# TGGT1_224900, putative adenylate kinase, Toxoplasma gondii

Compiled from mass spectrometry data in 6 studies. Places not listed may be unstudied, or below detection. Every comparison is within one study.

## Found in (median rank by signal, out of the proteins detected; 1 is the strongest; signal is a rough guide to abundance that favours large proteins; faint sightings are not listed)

  tachyzoites: #400 of 4400 (3 studies, 400 to 510)
  cultured cells: #380 of 2600 (1 study)

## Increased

  cultured human cells | Toxoplasma gondii infection vs uninfected | quantified only in infected (n=6)
  Toxoplasma gondii tachyzoites (RH dKU80 background) complemented with TgPRO, grown in human fibroblasts and isolated | 1% oxygen vs 21% oxygen, in parasites with RNA-binding-deficient TgPRO mutant | 1.3-fold (n=3)